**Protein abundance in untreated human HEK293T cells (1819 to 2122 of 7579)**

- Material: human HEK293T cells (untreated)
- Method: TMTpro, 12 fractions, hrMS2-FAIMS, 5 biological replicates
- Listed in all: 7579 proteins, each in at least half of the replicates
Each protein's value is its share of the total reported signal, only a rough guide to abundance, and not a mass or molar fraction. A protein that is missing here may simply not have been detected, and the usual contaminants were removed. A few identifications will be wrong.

- PHF5A	130 ppm
- MTOR	130 ppm
- GNS	130 ppm
- EXOSC6	130 ppm
- EXOSC8	130 ppm
- YWHAZ	130 ppm
- KRI1	130 ppm
- DNAJC13	130 ppm
- TNRC6A	130 ppm
- CWC27	130 ppm
- NUSAP1	130 ppm
- BLVRA	130 ppm
- ACOX1	130 ppm
- NUP42	130 ppm
- FSCN1	130 ppm
- SDF2L1	130 ppm
- CDC27	130 ppm
- POLE4	130 ppm
- PPP1R7	130 ppm
- ATP5PO	130 ppm
- DNAJC8	130 ppm
- MED6	130 ppm
- RRP9	130 ppm
- MAN2B1	130 ppm
- UBE4B	130 ppm
- EXOC4	130 ppm
- NOVA2	130 ppm
- NAPG	130 ppm
- KNL1	130 ppm
- MAD2L1	130 ppm
- TBC1D23	130 ppm
- DHX33	130 ppm
- GNL1	130 ppm
- TWF2	130 ppm
- AARS2	130 ppm
- NUP58	130 ppm
- NDUFS2	130 ppm
- GTF3C4	130 ppm
- PLS1	130 ppm
- TEX10	130 ppm
- PSMB1	130 ppm
- GUSB	130 ppm
- RBM8A	130 ppm
- TIAL1	130 ppm
- PNPO	130 ppm
- SPDL1	130 ppm
- TATDN1	130 ppm
- PAAF1	130 ppm
- PGM3	130 ppm
- DYNC2H1	130 ppm
- MORC2	130 ppm
- GPD1L	130 ppm
- RBM34	130 ppm
- DRG1	130 ppm
- ANXA7	130 ppm
- HGH1	130 ppm
- STAT1	130 ppm
- ATP5MC2	130 ppm
- SLC25A24	130 ppm
- PGAM5	130 ppm
- STAMBP	130 ppm
- VRK1	130 ppm
- CUL2	130 ppm
- WTAP	130 ppm
- CDCA7L	130 ppm
- GNA13	130 ppm
- CNBP	130 ppm
- CPT2	130 ppm
- LETM1	130 ppm
- MRPS31	130 ppm
- SNUPN	120 ppm
- FHL2	120 ppm
- PNO1	120 ppm
- PKN1	120 ppm
- DPM1	120 ppm
- ZWINT	120 ppm
- YEATS2	120 ppm
- GIT1	120 ppm
- PGAM1	120 ppm
- CZIB	120 ppm
- CTCF	120 ppm
- PUM3	120 ppm
- AGL	120 ppm
- FMR1	120 ppm
- TOPBP1	120 ppm
- KIF20B	120 ppm
- NCOA2	120 ppm
- AGK	120 ppm
- SYNE2	120 ppm
- RPL7L1	120 ppm
- CAPN1	120 ppm
- ZFAND6	120 ppm
- DENND4C	120 ppm
- AP1M1	120 ppm
- SOD1	120 ppm
- SFXN1	120 ppm
- NXF1	120 ppm
- ATP2B1	120 ppm
- KIN	120 ppm
- CCDC50	120 ppm
- BCORL1	120 ppm
- BRPF1	120 ppm
- FIP1L1	120 ppm
- CEP170B	120 ppm
- GRSF1	120 ppm
- PDHX	120 ppm
- CARM1	120 ppm
- UFL1	120 ppm
- TSPYL1	120 ppm
- TARS3	120 ppm
- ARHGAP1	120 ppm
- EHD4	120 ppm
- UBFD1	120 ppm
- SUDS3	120 ppm
- DNAH9	120 ppm
- FLOT1	120 ppm
- SPAST	120 ppm
- SURF6	120 ppm
- MBNL1	120 ppm
- YWHAG	120 ppm
- PAXBP1	120 ppm
- NAA35	120 ppm
- SGTA	120 ppm
- RCN1	120 ppm
- KAT14	120 ppm
- UCK2	120 ppm
- ANAPC7	120 ppm
- TRIM24	120 ppm
- PLEKHA5	120 ppm
- CNPY2	120 ppm
- DCPS	120 ppm
- FAM120A	120 ppm
- MORF4L1	120 ppm
- GGA1	120 ppm
- MTMR3	120 ppm
- ALDH1A2	120 ppm
- H1-4	120 ppm
- PICALM	120 ppm
- NCBP1	120 ppm
- HMGN4	120 ppm
- DTNA	120 ppm
- NDUFAF4	120 ppm
- SETDB1	120 ppm
- GBF1	120 ppm
- ESYT1	120 ppm
- RPRD1B	120 ppm
- ZFYVE16	120 ppm
- IKBIP	120 ppm
- XPOT	120 ppm
- KATNA1	120 ppm
- WDR74	120 ppm
- MRPL37	120 ppm
- SASS6	120 ppm
- DCP1A	120 ppm
- CMSS1	120 ppm
- OGA	120 ppm
- WAPL	120 ppm
- UBQLN2	120 ppm
- TAB1	120 ppm
- PDS5B	120 ppm
- CMTR1	120 ppm
- PHRF1	120 ppm
- NUDT3	120 ppm
- RLIG1	120 ppm
- MAP1S	120 ppm
- STK39	120 ppm
- RAB3GAP2	120 ppm
- JPT2	120 ppm
- MRPL39	120 ppm
- KIFC1	120 ppm
- RBBP7	120 ppm
- PHACTR4	120 ppm
- CDK1	120 ppm
- SUCLA2	120 ppm
- RABGAP1	120 ppm
- RBPJ	120 ppm
- RANBP9	120 ppm
- LUC7L	120 ppm
- METTL16	120 ppm
- SLMAP	120 ppm
- BYSL	120 ppm
- HSPA13	120 ppm
- CTNNB1	120 ppm
- ZW10	120 ppm
- PRKRA	120 ppm
- RSRC1	120 ppm
- NAE1	120 ppm
- MMTAG2	120 ppm
- PPA2	120 ppm
- ARHGAP17	120 ppm
- YY1	120 ppm
- EED	120 ppm
- GTF2B	120 ppm
- ZNF609	120 ppm
- FXR2	120 ppm
- VPS53	120 ppm
- MYG1	120 ppm
- RPS26	120 ppm
- RAE1	110 ppm
- MRPL30	110 ppm
- EDC3	110 ppm
- GLUL	110 ppm
- PRKCA	110 ppm
- ACBD3	110 ppm
- FAHD2A	110 ppm
- ORC2	110 ppm
- PAF1	110 ppm
- HEXA	110 ppm
- POLA2	110 ppm
- EHD3	110 ppm
- RBMXL1	110 ppm
- CALCOCO2	110 ppm
- EXOC8	110 ppm
- ARFIP1	110 ppm
- YTHDC2	110 ppm
- P4HA1	110 ppm
- IDH2	110 ppm
- SH3PXD2B	110 ppm
- SRPRB	110 ppm
- ELP6	110 ppm
- RASAL2	110 ppm
- NOC2L	110 ppm
- CDC42BPB	110 ppm
- ATF7IP	110 ppm
- ARHGAP35	110 ppm
- RAI1	110 ppm
- ANP32E	110 ppm
- HIRIP3	110 ppm
- ADD3	110 ppm
- ZBTB21	110 ppm
- CCDC93	110 ppm
- SLX9	110 ppm
- WASHC5	110 ppm
- TTLL12	110 ppm
- BICD1	110 ppm
- GOT1	110 ppm
- DHX37	110 ppm
- SNX2	110 ppm
- ZFAND5	110 ppm
- FSAF1	110 ppm
- ERLIN2	110 ppm
- LYAR	110 ppm
- MTF2	110 ppm
- GLDC	110 ppm
- NSMCE3	110 ppm
- ILKAP	110 ppm
- PRKCD	110 ppm
- DNAJC19	110 ppm
- SLC12A2	110 ppm
- KCTD3	110 ppm
- TMOD3	110 ppm
- PBK	110 ppm
- RTCA	110 ppm
- GNE	110 ppm
- DTD1	110 ppm
- PTBP2	110 ppm
- SCFD1	110 ppm
- GIPC1	110 ppm
- CLASP2	110 ppm
- TUBG1	110 ppm
- RBM45	110 ppm
- KDM2A	110 ppm
- NIPSNAP2	110 ppm
- ITPRID2	110 ppm
- CSK	110 ppm
- FARSA	110 ppm
- LCMT1	110 ppm
- TTF2	110 ppm
- PRKACB	110 ppm
- CHD2	110 ppm
- KMT2A	110 ppm
- MAPK9	110 ppm
- UBA5	110 ppm
- MRPS18B	110 ppm
- TLE3	110 ppm
- RWDD1	110 ppm
- DHX40	110 ppm
- PRKRIP1	110 ppm
- VWA8	110 ppm
- TRMT1L	110 ppm
- OSBP	110 ppm
- CHCHD4	110 ppm
- NT5C3A	110 ppm
- RPL23A	110 ppm
- SEH1L	110 ppm
- CAPN2	110 ppm
- NDUFA4	110 ppm
- CBFB	110 ppm
- NUBP2	110 ppm
- PIK3R4	110 ppm
- MFN2	110 ppm
- NUDT4	110 ppm
- MRPL43	110 ppm
- NUF2	110 ppm
- ARL1	110 ppm
- MRTFA	110 ppm
- UBE2N	110 ppm
- UBE2Q1	110 ppm
- RRP36	110 ppm
- REEP5	110 ppm
- PTPN13	110 ppm
- PCBD1	110 ppm
- PAIP2	110 ppm
- TXNDC9	110 ppm